# Adenosylhomocysteinase (Ahcy) in Mus musculus (entries 1 to 293 of 587)

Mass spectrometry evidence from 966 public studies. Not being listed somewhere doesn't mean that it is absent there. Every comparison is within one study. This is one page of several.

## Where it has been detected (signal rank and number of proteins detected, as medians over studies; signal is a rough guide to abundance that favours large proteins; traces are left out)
- liver [no. 27 of 4300 (99 studies, middle half 16 to 38)]
- Pfa1 embryonic fibroblasts [no. 20 of 1900 (1 study)]
- hepatocytes [no. 34 of 3600 (6 studies, 14 to 330)]
- lung adenocarcinoma cells [no. 50 of 5500 (1 study)]
- primary hepatocytes [no. 50 of 4900 (2 studies, 15 to 85)]
- spleen B cells [no. 76 of 5900 (2 studies, 76 to 77)]
- liver sinusoidal endothelial cells [no. 85 of 6500 (1 study)]
- head [no. 83 of 5800 (1 study)]
- B cells [no. 96 of 6000 (3 studies, 71 to 350)]
- cone photoreceptors [no. 42 of 1100 (1 study)]
- anterior presomitic mesoderm [no. 110 of 7500 (1 study)]
- somites [no. 110 of 7500 (1 study)]
- activated B cells [no. 120 of 7800 (2 studies, 65 to 170)]
- T-cell blasts [no. 86 of 4100 (1 study)]
- lymph node T cells [no. 110 of 7000 (1 study)]
- posterior presomitic mesoderm [no. 120 of 7400 (1 study)]
- nucleus pulposus [no. 90 of 4300 (1 study)]
- ML-1 cells [no. 120 of 7000 (1 study)]
- kidney glomerulus [no. 130 of 8800 (1 study)]
- peritoneal mast cells [no. 98 of 4700 (1 study)]
- spermatocytes [no. 120 of 7000 (1 study)]
- naive CD8+ T cells [no. 99 of 4700 (2 studies, 58 to 140)]
- pancreas [no. 62 of 1800 (6 studies, 21 to 120)]
- T cells [no. 100 of 5100 (4 studies, 66 to 260)]
- ovary [no. 120 of 6900 (2 studies, 87 to 160)]
- marginal zone B cells [no. 100 of 4900 (1 study)]
- splenic marginal zone B cells [no. 100 of 4900 (1 study)]
- pre-B cells [no. 86 of 3000 (2 studies, 68 to 100)]
- rod photoreceptors [no. 52 of 1100 (1 study)]
- spleen T cells [no. 94 of 3300 (1 study)]
- glomeruli [no. 160 of 9700 (1 study)]
- retinal progenitor cells [no. 120 of 4700 (1 study)]
- peripheral nerve [no. 94 of 2900 (1 study)]
- neural progenitor cells [no. 120 of 4600 (2 studies, 100 to 140)]
- gastruloids [no. 120 of 5000 (1 study)]
- LM3 cells [no. 130 of 5800 (1 study)]
- blood progenitor cells [no. 160 of 8300 (1 study)]
- MPC3 cells [no. 91 of 2500 (1 study)]
- iKras PDAC cells [no. 130 of 5100 (1 study)]
- GT1-7 cells [no. 110 of 3700 (1 study)]
- embryo [no. 140 of 5400 (2 studies, 54 to 220)]
- Ba/F3 cells [no. 130 of 4900 (3 studies, 110 to 160)]
- distal colon [no. 150 of 6000 (1 study)]
- pancreatic epithelial cells [no. 140 of 5400 (1 study)]
- KPK cells [no. 120 of 3700 (1 study)]
- Hoxb8-FL cells [no. 100 of 2600 (1 study)]
- neuroblastoma tumor [no. 180 of 8200 (2 studies, 150 to 220)]
- B16-F10 cells [no. 180 of 7400 (1 study)]
- neural retina [no. 170 of 6200 (2 studies, 76 to 260)]
- N9 microglia [no. 170 of 6300 (1 study)]
- spermatogonia [no. 160 of 5900 (2 studies, 74 to 250)]
- proximal colon [no. 160 of 5900 (1 study)]
- LLC cells [no. 160 of 5500 (1 study)]
- cytotoxic T cells [no. 170 of 6600 (5 studies, 170 to 350)]
- kidney [no. 150 of 4600 (29 studies, middle half 100 to 220)]
- jejunum [no. 150 of 4500 (4 studies, 62 to 230)]
- bone marrow pro/pre-B cells [no. 140 of 4200 (1 study)]
- preMegE bone marrow progenitors [no. 140 of 4200 (1 study)]
- sciatic nerve [no. 160 of 5500 (6 studies, 70 to 330)]
- E0771 cells [no. 170 of 6000 (1 study)]
- embryonic stem cells [no. 160 of 4900 (26 studies, middle half 140 to 200)]
- muscle stem cells [no. 170 of 5900 (2 studies, 43 to 310)]
- large intestine [no. 200 of 7300 (1 study)]
- IMG microglial cells [no. 200 of 7700 (2 studies, 200 to 210)]
- pancreatic cancer organoids [no. 170 of 5100 (1 study)]
- CD8+ T cells [no. 190 of 6500 (15 studies, middle half 110 to 260)]
- thymus [no. 210 of 7800 (3 studies, 110 to 230)]
- lung tumor-derived cells [no. 100 of 1800 (1 study)]
- CD4+ T cells [no. 180 of 6100 (9 studies, middle half 130 to 210)]
- Paneth cells (Mus musculus with Salmonella enterica) [no. 160 of 4600 (1 study)]
- NCU10K cells [no. 150 of 3600 (1 study)]
- spleen [no. 200 of 6600 (11 studies, middle half 130 to 260)]
- Paneth cells [no. 170 of 4600 (1 study)]
- kidney (Mus musculus with Mouse kidney parvovirus) [no. 110 of 2100 (1 study)]
- lung fibroblasts [no. 210 of 7100 (1 study)]
- blood myeloid cells [no. 200 of 6000 (1 study)]
- pancreatic islets [no. 190 of 5500 (7 studies, 86 to 260)]
- podocytes [no. 190 of 5500 (2 studies, 170 to 220)]
- natural killer cells [no. 180 of 4600 (2 studies, 100 to 250)]
- intestinal organoids [no. 180 of 4600 (3 studies, 150 to 190)]
- colon (Mus musculus with Citrobacter rodentium) [no. 180 of 4700 (1 study)]
- preCFU-E bone marrow progenitors [no. 180 of 4400 (1 study)]
- C2C12 cells [no. 210 of 6100 (2 studies, 200 to 220)]
- Hepa 1-6 cells [no. 210 of 6100 (2 studies, 100 to 320)]
- CT26 cells [no. 130 of 2100 (1 study)]
- BV-2 cells [no. 210 of 6000 (5 studies, 110 to 340)]
- fibroblasts [no. 220 of 6400 (2 studies, 190 to 250)]
- cecum [no. 180 of 4200 (1 study)]
- pluripotent stem cells [no. 230 of 7000 (1 study)]
- muscle satellite cells [no. 140 of 2700 (1 study)]
- EpH4 cells [no. 120 of 1800 (1 study)]
- embryo head [no. 240 of 7400 (1 study)]
- Hoxb8 progenitor cells [no. 200 of 4800 (1 study)]
- AML12 cells [no. 180 of 4100 (3 studies, 120 to 230)]
- CLU177 cells [no. 180 of 4100 (1 study)]
- peritoneal exudate cells [no. 200 of 4700 (1 study)]
- AML cells [no. 220 of 5600 (1 study)]
- retina [no. 160 of 3000 (16 studies, middle half 120 to 210)]
- alveolar type 2 cells [no. 180 of 3700 (1 study)]
- tail tendon [no. 140 of 2300 (1 study)]
- small intestine [no. 210 of 5200 (3 studies, 63 to 360)]
- dorsal root ganglion [no. 260 of 7900 (3 studies, 240 to 710)]
- splenic CD4+ T cells [no. 120 of 1700 (1 study)]
- preosteoclasts [no. 220 of 5600 (1 study)]
- late 2-cell embryo [no. 220 of 5200 (2 studies, 210 to 230)]
- C2C12 myoblasts [no. 130 of 1700 (1 study)]
- glomerular endothelial cells [no. 200 of 4000 (1 study)]
- spinal cord macrophages [no. 290 of 8400 (1 study)]
- activated splenocytes [no. 220 of 5000 (1 study)]
- B16 cells [no. 240 of 5600 (1 study)]
- mesangial cells [no. 190 of 3500 (1 study)]
- late 1-cell embryo [no. 230 of 5200 (2 studies, 220 to 240)]
- skin fibroblasts [no. 230 of 5400 (1 study)]
- BMA3.1A7 cells [no. 240 of 5500 (1 study)]
- cortical cultures (Mus musculus with Human alphaherpesvirus 1) [no. 200 of 4100 (1 study)]
- testis [no. 230 of 5200 (9 studies, middle half 150 to 280)]
- bone marrow inflammatory monocytes [no. 260 of 6700 (1 study)]
- colon [no. 190 of 3400 (11 studies, middle half 160 to 240)]
- submandibular gland [no. 200 of 3900 (1 study)]
- NIH-3T3 cells [no. 210 of 4100 (10 studies, middle half 160 to 240)]
- blastocyst [no. 220 of 4200 (5 studies, 170 to 320)]
- kidney medullary cells [no. 220 of 4200 (1 study)]
- intestine [no. 260 of 6000 (4 studies, 58 to 730)]
- tenocytes [no. 270 of 6200 (1 study)]
- mIMCD-3 cells [no. 240 of 5100 (2 studies, 220 to 270)]
- lung tumor [no. 240 of 5000 (2 studies, 200 to 280)]
- NSC-34 cells [no. 270 of 6300 (1 study)]
- neural stem cells [no. 210 of 3600 (4 studies, 170 to 480)]
- Pfa1 cells [no. 220 of 4100 (1 study)]
- bone marrow stromal cells [no. 100 of 800 (1 study)]
- MEF cells [no. 260 of 5100 (1 study)]
- reprogrammed hepatocytes [no. 220 of 3800 (1 study)]
- cortical cultures [no. 240 of 4200 (1 study)]
- naive CD4+ T cells [no. 210 of 3500 (4 studies, 57 to 580)]
- peritoneal macrophages [no. 300 of 6800 (1 study)]
- Y1 cells [no. 210 of 3400 (1 study)]
- embryonic fibroblasts [no. 250 of 4800 (26 studies, middle half 200 to 370)]
- hematopoietic progenitor cells [no. 300 of 6600 (1 study)]
- spinal cord neural stem cells [no. 270 of 5400 (1 study)]
- small cell lung cancer cells [no. 290 of 5700 (1 study)]
- neocortex [no. 280 of 5100 (1 study)]
- RIL-175 cells [no. 170 of 1900 (1 study)]
- Th2 cells [no. 340 of 7200 (2 studies, 56 to 620)]
- MII oocytes [no. 240 of 3800 (4 studies, 200 to 340)]
- cardiac outflow tract [no. 310 of 6200 (1 study)]
- TtT/GF cells [no. 180 of 2000 (1 study)]
- J774A.1 cells [no. 310 of 5900 (1 study)]
- primary myoblasts [no. 290 of 5000 (2 studies, 270 to 320)]
- bone marrow monocytes [no. 260 of 4100 (1 study)]
- calvaria [no. 280 of 4600 (1 study)]
- ileum [no. 170 of 1600 (3 studies, 160 to 210)]
- hepatoma cells [no. 400 of 8600 (1 study)]
- kidney abscess (Mus musculus with Staphylococcus aureus) [no. 200 of 2100 (1 study)]
- colon crypt stem cells [no. 170 of 1600 (1 study)]
- abscess interface (Mus musculus with Staphylococcus aureus) [no. 200 of 2200 (1 study)]
- pancreatic cancer cells [no. 360 of 7100 (1 study)]
- reticulocytes [no. 190 of 2000 (1 study)]
- visceral adipose tissue [no. 350 of 6300 (2 studies, 260 to 430)]
- type II pneumocytes [no. 180 of 1600 (1 study)]
- dorsal root ganglion macrophages [no. 190 of 1900 (1 study)]
- round spermatids [no. 340 of 6100 (2 studies, 270 to 420)]
- subcutaneous adipose tissue [no. 350 of 6200 (2 studies, 250 to 440)]
- bloodstream-form parasites (Trypanosoma brucei brucei with Mus musculus) [no. 320 of 5300 (1 study)]
- mammary tumor cells [no. 230 of 2800 (2 studies, 220 to 240)]
- CGR8 cells [no. 350 of 6000 (1 study)]
- fetal liver HSPCs [no. 280 of 3800 (1 study)]
- kidney cortex [no. 190 of 1700 (2 studies, 180 to 200)]
- pancreatic ductal adenocarcinoma xenograft (Homo sapiens with Mus musculus) [no. 240 of 2800 (1 study)]
- lens [no. 260 of 3100 (2 studies, 240 to 270)]
- induced regulatory T cells [no. 290 of 3800 (1 study)]
- sublingual gland [no. 290 of 3900 (1 study)]
- ear dermis [no. 210 of 2000 (1 study)]
- hematopoietic stem cells [no. 190 of 1500 (3 studies, 160 to 190)]
- MutuDC cells [no. 380 of 6400 (1 study)]
- midbrain [no. 340 of 5100 (1 study)]
- splenic red pulp macrophages [no. 380 of 6400 (1 study)]
- bEnd.3 cells [no. 350 of 5300 (2 studies, 300 to 410)]
- γδT17 cells [no. 380 of 6100 (1 study)]
- RAW264.7 cells (Mus musculus with Streptococcus suis) [no. 260 of 2800 (1 study)]
- rectus femoris muscle [no. 250 of 2700 (1 study)]
- microglia [no. 360 of 5600 (10 studies, middle half 200 to 490)]
- cortico-hippocampal neurons [no. 300 of 3800 (1 study)]
- lung neutrophils [no. 310 of 4000 (2 studies, 300 to 320)]
- Th17 cells [no. 330 of 4600 (2 studies, 140 to 520)]
- inhibitory forebrain neurons [no. 300 of 3800 (1 study)]
- leukemia stem cells [no. 380 of 6100 (2 studies, 220 to 550)]
- activated T cells [no. 240 of 2300 (1 study)]
- cortical neurons (Mus musculus with West Nile virus) [no. 350 of 4800 (1 study)]
- sperm [no. 320 of 4200 (3 studies, 170 to 550)]
- blood basophils [no. 310 of 3700 (1 study)]
- olfactory bulb [no. 310 of 3600 (3 studies, 200 to 480)]
- immortalized bone marrow-derived macrophages [no. 340 of 4400 (5 studies, 240 to 1600)]
- cecal contents (microbial community with Mus musculus) [no. 220 of 1800 (1 study)]
- activated CD4+ T cells [no. 350 of 4600 (2 studies, 330 to 360)]
- germinal vesicle oocytes [no. 310 of 3800 (2 studies, 240 to 390)]
- mini-oocytes [no. 400 of 6000 (1 study)]
- ventral tegmental area [no. 290 of 3200 (1 study)]
- kidney tubules [no. 400 of 6100 (2 studies, 400 to 410)]
- paw skin [no. 440 of 6900 (2 studies, 360 to 520)]
- stomach [no. 460 of 7700 (3 studies, 440 to 510)]
- cultured microglia [no. 440 of 7000 (1 study)]
- cochlea [no. 190 of 1300 (1 study)]
- bone marrow [no. 280 of 2600 (5 studies, 36 to 540)]
- Hoxb8-derived neutrophils [no. 340 of 3900 (1 study)]
- pancreatic beta cells [no. 280 of 2700 (2 studies, 170 to 390)]
- thoracic aorta [no. 480 of 7900 (1 study)]
- hepatocellular carcinoma tumor [no. 180 of 1100 (1 study)]
- oocytes and preimplantation embryos [no. 280 of 2600 (1 study)]
- back skin dermis [no. 240 of 1900 (1 study)]
- colon enterocytes [no. 220 of 1500 (1 study)]
- right atrium [no. 420 of 5500 (2 studies, 360 to 470)]
- cortical astrocytes [no. 350 of 3900 (2 studies)]
- glomerulus [no. 370 of 4200 (5 studies, 200 to 620)]
- small intestine epithelium [no. 370 of 4200 (2 studies, 340 to 410)]
- spinal cord stem cell cultures [no. 410 of 4900 (1 study)]
- diaphragm [no. 460 of 6100 (1 study)]
- colon epithelial cells [no. 400 of 4700 (5 studies, 140 to 630)]
- forearm bone [no. 470 of 6400 (1 study)]
- left atrium [no. 430 of 5300 (2 studies, 400 to 460)]
- subcutaneous white adipose tissue [no. 460 of 6100 (3 studies, 380 to 780)]
- cortical thymic epithelial cells [no. 330 of 2900 (1 study)]
- lineage-negative bone marrow cells [no. 380 of 4000 (1 study)]
- 8-cell embryo [no. 260 of 1900 (4 studies, 200 to 350)]
- prostate [no. 350 of 3100 (2 studies, 300 to 390)]
- intestinal epithelial cells [no. 530 of 7300 (1 study)]
- immortalized macrophages [no. 370 of 3400 (2 studies, 140 to 600)]
- lung [no. 450 of 5000 (21 studies, middle half 370 to 710)]
- colon absorptive progenitor cells [no. 260 of 1600 (1 study)]
- RAW264.7 cells [no. 440 of 4900 (5 studies, 310 to 860)]
- gonadal adipose tissue [no. 510 of 6400 (1 study)]
- embryonic cerebral cortex [no. 500 of 6200 (2 studies, 340 to 670)]
- back skin [no. 390 of 3600 (1 study)]
- epididymal white adipose tissue [no. 450 of 4800 (5 studies, 130 to 1100)]
- oocytes [no. 290 of 2000 (8 studies, middle half 240 to 340)]
- lens fiber cells [no. 310 of 2300 (1 study)]
- cortical GFP-negative cells [no. 420 of 3900 (2 studies, 280 to 550)]
- brain endothelial cells [no. 370 of 3100 (7 studies, 110 to 400)]
- KP-1 cells [no. 400 of 3600 (1 study)]
- 4-cell embryo [no. 280 of 1700 (4 studies, 220 to 330)]
- cortical projection neurons [no. 250 of 1400 (1 study)]
- pelvis [no. 520 of 6100 (1 study)]
- forepaw [no. 400 of 3500 (1 study)]
- cortical neurons [no. 470 of 4900 (9 studies, middle half 390 to 560)]
- quadriceps muscle [no. 380 of 3100 (3 studies, 250 to 550)]
- thalamus [no. 500 of 5200 (2 studies, 360 to 640)]
- C2C12 myotubes [no. 420 of 3700 (4 studies, 360 to 930)]
- forebrain excitatory neurons [no. 480 of 4700 (1 study)]
- cancer-associated fibroblasts [no. 520 of 5500 (1 study)]
- blood plasma (Mus musculus with Candida albicans) [no. 150 of 450 (1 study)]
- morula [no. 350 of 2400 (4 studies, 230 to 450)]
- muscle [no. 330 of 2200 (2 studies, 300 to 360)]
- 2-cell embryo [no. 310 of 1800 (2 studies, 290 to 330)]
- pericytes [no. 510 of 5000 (1 study)]
- colon tuft cells [no. 210 of 830 (1 study)]
- granulosa cells [no. 410 of 3200 (1 study)]
- colonic mucus [no. 280 of 1500 (1 study)]
- hypothalamus [no. 460 of 3900 (9 studies, middle half 390 to 640)]
- astrocytes [no. 620 of 6800 (2 studies, 400 to 830)]
- trachea [no. 270 of 1300 (1 study)]
- Neuro-2a cells [no. 540 of 5200 (4 studies, 280 to 630)]
- suprachiasmatic nucleus [no. 300 of 1500 (1 study)]
- macrophages [no. 570 of 5500 (2 studies, 490 to 640)]
- seminal vesicle [no. 180 of 560 (1 study)]
- 1-cell embryo [no. 340 of 2000 (2 studies, 300 to 390)]
- full-grown oocytes [no. 430 of 3200 (2 studies, 380 to 480)]
- spinal cord [no. 440 of 3300 (5 studies, 200 to 750)]
- ventral mesencephalon [no. 300 of 1500 (1 study)]
- prefrontal cortex [no. 580 of 5600 (4 studies, 320 to 760)]
- skin [no. 400 of 2600 (4 studies, 320 to 420)]
- skeletal muscle [no. 440 of 3000 (16 studies, middle half 330 to 530)]
- soleus muscle [no. 480 of 3500 (8 studies, middle half 310 to 700)]
- cardiac endothelial cells [no. 380 of 2100 (1 study)]
- PMJ2-R cells [no. 160 of 370 (1 study)]
- primary neurons [no. 590 of 5000 (2 studies, 510 to 660)]
- aorta [no. 440 of 2800 (6 studies, 300 to 640)]
- colon secretory progenitor cells [no. 280 of 1100 (1 study)]
- extensor digitorum longus muscle [no. 490 of 3400 (2 studies, 350 to 640)]
- LSK hematopoietic stem and progenitor cells [no. 330 of 1500 (1 study)]
- lymph node fibroblastic reticular cells [no. 450 of 2800 (1 study)]
- forebrain [no. 590 of 4700 (2 studies, 380 to 790)]
- flexor digitorum brevis muscle [no. 350 of 1700 (1 study)]
- muscle-tendon junction [no. 500 of 3400 (1 study)]
- medial forebrain bundle [no. 330 of 1500 (1 study)]
- heart infarct border zone [no. 460 of 2900 (1 study)]
- gastrocnemius muscle [no. 450 of 2700 (7 studies, 270 to 540)]
- gonadal white adipose tissue [no. 290 of 1000 (1 study)]
- calvarial osteoblasts [no. 620 of 4800 (1 study)]
- skeletal muscle endothelial cells [no. 250 of 810 (1 study)]
- bone marrow-derived macrophages [no. 540 of 3600 (13 studies, middle half 490 to 620)]
- feces (microbial community with Mus musculus) [no. 210 of 530 (2 studies, 200 to 210)]
- bone marrow neutrophils [no. 560 of 3700 (4 studies, 500 to 910)]
- right ventricle [no. 630 of 4800 (4 studies, 530 to 680)]
- cortex [no. 530 of 3400 (4 studies, 450 to 570)]